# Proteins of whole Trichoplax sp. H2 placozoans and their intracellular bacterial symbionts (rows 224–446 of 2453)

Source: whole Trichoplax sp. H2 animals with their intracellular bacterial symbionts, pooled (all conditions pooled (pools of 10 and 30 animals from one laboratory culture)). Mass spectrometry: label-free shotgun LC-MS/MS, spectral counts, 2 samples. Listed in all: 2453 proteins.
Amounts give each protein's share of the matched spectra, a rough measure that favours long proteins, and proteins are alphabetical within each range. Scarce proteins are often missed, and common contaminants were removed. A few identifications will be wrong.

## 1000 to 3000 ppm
Gene	Accession	Name
cox2	Q1AGW4	Cytochrome c oxidase subunit 2
TRIADDRAFT_18459	B3RI65	Large ribosomal subunit protein eL22
TRIADDRAFT_20105	B3RID8	Rab7 protein
TRIADDRAFT_21543	B3RNL8	Calpain catalytic domain-containing protein
TRIADDRAFT_22398	B3RQH9	ATP-citrate synthase
TRIADDRAFT_23916	B3RVT0	Alanine--tRNA ligase
TRIADDRAFT_24890	B3RXD8	Dynein heavy chain, cytosolic
TRIADDRAFT_26766	B3S083	K Homology domain-containing protein
TRIADDRAFT_32414	B3SAT8	Spectrin beta chain
TRIADDRAFT_33763	B3SD55	Uncharacterized protein
TRIADDRAFT_35244	B3RL04	Small ribosomal subunit protein uS9
TRIADDRAFT_35456	B3RN79	Small ribosomal subunit protein uS13
TRIADDRAFT_35487	B3RP19	Large ribosomal subunit protein uL29
TRIADDRAFT_36021	B3RYA7	Large ribosomal subunit protein uL13
TRIADDRAFT_36885	B3RIX4	long-chain-fatty-acid--CoA ligase
TRIADDRAFT_36940	B3RKS2	RuvB-like helicase
TRIADDRAFT_36990	B3RM23	Large ribosomal subunit protein uL2
TRIADDRAFT_37552	B3RVF5	Dipeptidase
TRIADDRAFT_38398	B3SAG4	RNA helicase
TRIADDRAFT_38509	B3SCI7	Triosephosphate isomerase
TRIADDRAFT_49733	B3RHY9	Fumarylacetoacetase
TRIADDRAFT_49773	B3RIR2	phosphoenolpyruvate carboxykinase (GTP)
TRIADDRAFT_52110	B3RLT1	Vinculin
TRIADDRAFT_54175	B3RRB5	RRM domain-containing protein
TRIADDRAFT_56397	B3RY09	HMG box domain-containing protein
TRIADDRAFT_56497	B3RYB0	Aspartate--tRNA ligase, cytoplasmic
TRIADDRAFT_57615	B3RZY1	RRM domain-containing protein
TRIADDRAFT_59086	B3S4H4	Uncharacterized protein
TRIADDRAFT_59449	B3S5R6	Aldehyde dehydrogenase
TRIADDRAFT_60455	B3S894	Enoyl reductase (ER) domain-containing protein
TRIADDRAFT_60842	B3S9B3	EF-hand domain-containing protein
TRIADDRAFT_63102	B3RRZ5	Tetraspanin
TRIADDRAFT_63189	B3RI93	Phosphate carrier protein, mitochondrial
TRIADDRAFT_63193	B3RIM5	60S ribosomal protein L18a
TRIADDRAFT_63298	B3RXK7	Uncharacterized protein
TRIADDRAFT_63335	B3S2P5	40S ribosomal protein S7
TRIADDRAFT_63338	B3S128	C-CAP/cofactor C-like domain-containing protein
TRIADDRAFT_63355	B3S343	KOW domain-containing protein
TRIADDRAFT_64046	B3S0A8	6-phosphogluconate dehydrogenase, decarboxylating
TRIADDRAFT_64110	B3S295	Large ribosomal subunit protein eL30
TRIADDRAFT_64252	B3S7K4	Histone H2A
TRIADDRAFT_64271	B3S840	Prohibitin

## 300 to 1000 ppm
Gene	Accession	Protein
mrps25	Q70HR0	40S ribosomal protein S25
perl 1	A0A0F6QN00	Perlecan-like perl 1 protein
TRIADDRAFT_10696	B3RWC1	alpha-glucosidase
TRIADDRAFT_11741	B3S4X4	Amino acid transporter
TRIADDRAFT_18691	B3RLI5	Uncharacterized protein
TRIADDRAFT_19171	B3RL05	15-oxoprostaglandin 13-reductase
TRIADDRAFT_19810	B3RJW0	Dynein light chain
TRIADDRAFT_19844	B3RKI5	V-type proton ATPase subunit C
TRIADDRAFT_19919	B3RIP1	Proteasome subunit alpha type
TRIADDRAFT_20067	B3RKR2	S-formylglutathione hydrolase
TRIADDRAFT_20308	B3RL87	Delta(3,5)-Delta(2,4)-dienoyl-CoA isomerase, mitochondrial
TRIADDRAFT_20411	B3RPT9	AAA+ ATPase domain-containing protein
TRIADDRAFT_20443	B3RPC7	Syntaxin-binding protein 1
TRIADDRAFT_20833	B3RN56	Very long-chain specific acyl-CoA dehydrogenase, mitochondrial
TRIADDRAFT_21352	B3RPE6	Choline/carnitine acyltransferase domain-containing protein
TRIADDRAFT_21706	B3RML8	CDGSH iron-sulfur domain-containing protein 2 homolog
TRIADDRAFT_21889	B3RPX9	Eukaryotic translation initiation factor 3 subunit B
TRIADDRAFT_22154	B3RSC5	Sorting nexin-2
TRIADDRAFT_22230	B3RRY6	Acyl-CoA dehydrogenase family member 11
TRIADDRAFT_22356	B3RT21	Cytochrome c oxidase subunit 5A, mitochondrial
TRIADDRAFT_22765	B3RRM9	Coatomer subunit beta
TRIADDRAFT_22861	B3RQS2	Tr-type G domain-containing protein
TRIADDRAFT_22916	B3RSH2	Acetyl-CoA carboxylase
TRIADDRAFT_23841	B3RW26	2-oxoglutarate dehydrogenase, mitochondrial
TRIADDRAFT_23891	B3RW19	Aldehyde dehydrogenase domain-containing protein
TRIADDRAFT_24576	B3RTK8	Uncharacterized protein
TRIADDRAFT_24598	B3RUE9	Uncharacterized protein
TRIADDRAFT_24616	B3RTT6	Coatomer subunit alpha
TRIADDRAFT_25019	B3RXU7	Uncharacterized protein
TRIADDRAFT_25320	B3RY00	Calcium-transporting ATPase
TRIADDRAFT_25453	B3RX68	Calponin-homology (CH) domain-containing protein
TRIADDRAFT_25481	B3RX27	GST C-terminal domain-containing protein
TRIADDRAFT_25814	B3RWY6	isoleucine--tRNA ligase
TRIADDRAFT_26837	B3S075	Multifunctional fusion protein
TRIADDRAFT_26843	B3RZC0	Prohibitin
TRIADDRAFT_27372	B3S1P8	thioredoxin-dependent peroxiredoxin
TRIADDRAFT_27464	B3S2N4	Acetyl-coenzyme A synthetase
TRIADDRAFT_27878	B3S1Q3	Hydroxymethylglutaryl-CoA synthase
TRIADDRAFT_28215	B3S2U4	Nucleolar protein 56
TRIADDRAFT_29123	B3S533	FERM domain-containing protein
TRIADDRAFT_29154	B3S4Y9	Ras-related protein Rab-3
TRIADDRAFT_29275	B3S4S6	phosphoglucomutase (alpha-D-glucose-1,6-bisphosphate-dependent)
TRIADDRAFT_29352	B3S5C5	HP domain-containing protein
TRIADDRAFT_30632	B3S7J1	Cystathionine beta-synthase
TRIADDRAFT_30778	B3S885	Nucleolar protein 58
TRIADDRAFT_31868	B3S9Z5	Elongation factor 1-alpha
TRIADDRAFT_32175	B3SAK4	UTP--glucose-1-phosphate uridylyltransferase
TRIADDRAFT_33552	B3SCV4	RNA helicase
TRIADDRAFT_33578	B3SCT3	Hypoxia up-regulated protein 1
TRIADDRAFT_33922	B3SDH7	Ribosomal protein L11
TRIADDRAFT_35260	B3RLA6	Large ribosomal subunit protein uL15
TRIADDRAFT_35608	B3RRD4	aldehyde dehydrogenase (NAD(+))
TRIADDRAFT_35692	B3RSP2	40S ribosomal protein S15
TRIADDRAFT_35755	B3RU19	HIT domain-containing protein
TRIADDRAFT_35792	B3RUT3	Rab GDP dissociation inhibitor
TRIADDRAFT_35819	B3RVA0	Histone H2A
TRIADDRAFT_35829	B3RVD7	Guanine nucleotide-binding protein G(s) subunit alpha
TRIADDRAFT_35864	B3RVR7	Peptidase M14 domain-containing protein
TRIADDRAFT_36212	B3S0X8	40S ribosomal protein S12
TRIADDRAFT_36386	B3S5Q3	Plectin/eS10 N-terminal domain-containing protein
TRIADDRAFT_36440	B3S688	Large ribosomal subunit protein uL23 N-terminal domain-containing protein
TRIADDRAFT_36727	B3SBL0	Small ribosomal subunit protein uS15
TRIADDRAFT_36784	B3SCZ7	ATP synthase subunit d, mitochondrial
TRIADDRAFT_36840	B3SDQ2	40S ribosomal protein S15a
TRIADDRAFT_36909	B3RJC6	Peptidase A1 domain-containing protein
TRIADDRAFT_36930	B3RKJ8	60S ribosomal protein L32
TRIADDRAFT_37040	B3RIP5	60S ribosomal protein L13
TRIADDRAFT_37067	B3RJ29	V-type proton ATPase subunit
TRIADDRAFT_37081	B3RJF4	Cytochrome c1, heme protein, mitochondrial
TRIADDRAFT_37183	B3RNM3	Reticulocalbin-3
TRIADDRAFT_37186	B3RNR9	Cytochrome c domain-containing protein
TRIADDRAFT_37214	B3RPD7	Uncharacterized protein
TRIADDRAFT_37229	B3RPU7	Small ribosomal subunit protein uS5
TRIADDRAFT_37293	B3RR12	10 kDa heat shock protein, mitochondrial
TRIADDRAFT_37356	B3RRT8	Small ribosomal subunit protein eS17
TRIADDRAFT_37369	B3RS96	60S ribosomal protein L36
TRIADDRAFT_37472	B3RU20	40S ribosomal protein S27
TRIADDRAFT_37495	B3RUE8	thioredoxin-dependent peroxiredoxin
TRIADDRAFT_37528	B3RV42	Dehydrogenase/reductase SDR family member 4
TRIADDRAFT_37535	B3RV79	Charged multivesicular body protein 4b
TRIADDRAFT_37648	B3RTK1	Ferritin
TRIADDRAFT_37976	B3S1V3	Large ribosomal subunit protein P2
TRIADDRAFT_38001	B3S2B0	Acyl-coenzyme A oxidase
TRIADDRAFT_38086	B3S535	glutathione transferase
TRIADDRAFT_38108	B3S4T5	40S ribosomal protein S19
TRIADDRAFT_38231	B3S7L7	RNA helicase
TRIADDRAFT_38286	B3S8H1	NAC-A/B domain-containing protein
TRIADDRAFT_38299	B3S8N5	BRO1 domain-containing protein
TRIADDRAFT_49668	B3RLD8	AAA+ ATPase domain-containing protein
TRIADDRAFT_49681	B3RLI4	C-1-tetrahydrofolate synthase, cytoplasmic
TRIADDRAFT_49689	B3RLP7	glutamine--fructose-6-phosphate transaminase (isomerizing)
TRIADDRAFT_49717	B3RM07	Propionyl-CoA carboxylase alpha chain, mitochondrial
TRIADDRAFT_49802	B3RJF1	Splicing factor 3B subunit 3
TRIADDRAFT_50163	B3RUV0	mitogen-activated protein kinase
TRIADDRAFT_50321	B3RYH9	Calnexin
TRIADDRAFT_50462	B3S1U6	peptidylprolyl isomerase
TRIADDRAFT_50695	B3S4Q9	DNA sliding clamp PCNA
TRIADDRAFT_50697	B3S4R1	methenyltetrahydrofolate cyclohydrolase
TRIADDRAFT_50808	B3S7D6	GDP-mannose 4,6 dehydratase
TRIADDRAFT_50946	B3S9B6	Multidrug resistance-associated protein 1
TRIADDRAFT_50996	B3SA53	Adenylate kinase
TRIADDRAFT_50999	B3SA60	protein disulfide-isomerase
TRIADDRAFT_51058	B3SB31	Aspartate aminotransferase
TRIADDRAFT_51166	B3SCR2	Glycosyl hydrolase family 13 catalytic domain-containing protein
TRIADDRAFT_51313	B3RIG8	ATP synthase subunit
TRIADDRAFT_51418	B3RIY8	RRM domain-containing protein
TRIADDRAFT_51478	B3RJB5	peptidylprolyl isomerase
TRIADDRAFT_52087	B3RLQ8	Glutathione reductase
TRIADDRAFT_52127	B3RLU5	NADH-cytochrome b5 reductase
TRIADDRAFT_52211	B3RM28	Propionyl-CoA carboxylase beta chain, mitochondrial
TRIADDRAFT_52223	B3RM37	Probable enoyl-CoA hydratase, mitochondrial
TRIADDRAFT_5340	B3RKY0	RRM domain-containing protein
TRIADDRAFT_53439	B3RP84	Aminotransferase class I/classII large domain-containing protein
TRIADDRAFT_53512	B3RPF1	Sarcosine dehydrogenase, mitochondrial
TRIADDRAFT_53742	B3RQ16	RRM domain-containing protein
TRIADDRAFT_54121	B3RR61	Dimethylglycine dehydrogenase
TRIADDRAFT_54168	B3RRA8	Anion exchange protein
TRIADDRAFT_54211	B3RRE9	Lupus La protein
TRIADDRAFT_54261	B3RRJ5	Anoctamin
TRIADDRAFT_54423	B3RRZ8	Uncharacterized protein
TRIADDRAFT_54906	B3RTB7	Tubulin alpha chain
TRIADDRAFT_54914	B3RTC5	Tubulin alpha chain
TRIADDRAFT_54976	B3RQG2	Glutamyl-tRNA synthetase
TRIADDRAFT_55369	B3RUQ0	small monomeric GTPase
TRIADDRAFT_55525	B3RV48	Purine nucleoside phosphorylase
TRIADDRAFT_56748	B3RWH2	GP-PDE domain-containing protein
TRIADDRAFT_56846	B3RWR1	Uncharacterized protein
TRIADDRAFT_57118	B3S0N9	Annexin
TRIADDRAFT_57236	B3RYW2	Eukaryotic translation initiation factor 3 subunit C
TRIADDRAFT_58054	B3S2K1	Calponin-homology (CH) domain-containing protein
TRIADDRAFT_58165	B3S120	Uncharacterized protein
TRIADDRAFT_58518	B3S2X4	Short/branched chain specific acyl-CoA dehydrogenase, mitochondrial
TRIADDRAFT_58583	B3S339	VPS10 domain-containing protein
TRIADDRAFT_58657	B3S3B2	Nucleophosmin
TRIADDRAFT_59472	B3S5T8	MAM and LDL-receptor class A domain-containing protein 1
TRIADDRAFT_59779	B3S6E7	Suppressor of forked domain-containing protein
TRIADDRAFT_60225	B3S7M7	Dehydrogenase/reductase SDR family member 4
TRIADDRAFT_60230	B3S7N1	Thioredoxin domain-containing protein
TRIADDRAFT_61514	B3SB73	Succinate--CoA ligase
TRIADDRAFT_62006	B3SCK6	Uncharacterized protein
TRIADDRAFT_62053	B3SCP8	Amidohydrolase 3 domain-containing protein
TRIADDRAFT_63086	B3RMZ0	Ribosomal protein L10e/L16 domain-containing protein
TRIADDRAFT_63092	B3RP55	Large ribosomal subunit protein eL28
TRIADDRAFT_63143	B3S9I1	Large ribosomal subunit protein eL38
TRIADDRAFT_63155	B3SDG9	40S ribosomal protein S24
TRIADDRAFT_63178	B3RL34	Ribosomal protein L15
TRIADDRAFT_63185	B3RM76	Uncharacterized protein
TRIADDRAFT_63282	B3RVT1	UBC core domain-containing protein
TRIADDRAFT_63365	B3S4D9	Elongation factor Tu
TRIADDRAFT_63390	B3S7E9	2,4-dienoyl-CoA reductase
TRIADDRAFT_63587	B3RJZ5	V-type proton ATPase subunit D
TRIADDRAFT_63622	B3RNA5	Clathrin light chain
TRIADDRAFT_63629	B3RND3	V-type proton ATPase subunit G
TRIADDRAFT_63672	B3RPN8	Stereocilin LRR domain-containing protein
TRIADDRAFT_63743	B3RRS3	Electron transfer flavoprotein subunit alpha
TRIADDRAFT_63768	B3RSK1	40S ribosomal protein S6
TRIADDRAFT_63793	B3RT98	CS domain-containing protein
TRIADDRAFT_63799	B3RTD2	SCP domain-containing protein
TRIADDRAFT_63858	B3RVF4	Translocon-associated protein subunit alpha
TRIADDRAFT_63888	B3RW03	SnoaL-like domain-containing protein
TRIADDRAFT_63889	B3RW04	DUF4440 domain-containing protein
TRIADDRAFT_63940	B3RXW0	Carbonic anhydrase
TRIADDRAFT_63971	B3RWR7	Peptidase S1 domain-containing protein
TRIADDRAFT_63974	B3RX21	JmjC domain-containing protein
TRIADDRAFT_63982	B3S0G5	Aminopeptidase
TRIADDRAFT_63983	B3S0G8	Aminopeptidase
TRIADDRAFT_63986	B3S0L3	RRM domain-containing protein
TRIADDRAFT_64000	B3RZ74	MHD domain-containing protein
TRIADDRAFT_64009	B3RZE8	Trehalase
TRIADDRAFT_64014	B3RZI5	F-actin-capping protein subunit beta
TRIADDRAFT_64060	B3S1S4	PLAT domain-containing protein
TRIADDRAFT_64133	B3S3N5	Transcription factor BTF3
TRIADDRAFT_64168	B3S516	Pre-mRNA-processing factor 19
TRIADDRAFT_64171	B3S556	Glutathione transferase
TRIADDRAFT_64182	B3S4P9	Uncharacterized protein
TRIADDRAFT_64198	B3S5N5	26S proteasome non-ATPase regulatory subunit 1
TRIADDRAFT_64243	B3S799	Major facilitator superfamily (MFS) profile domain-containing protein
TRIADDRAFT_64279	B3S8A7	Peptidase M24 domain-containing protein
TRIADDRAFT_64378	B3SC05	Thioredoxin
TRIADDRAFT_64380	B3SC14	Peptidase M15C domain-containing protein
TRIADDRAFT_9810	B3SF47	ATPase F1/V1/A1 complex alpha/beta subunit N-terminal domain-containing protein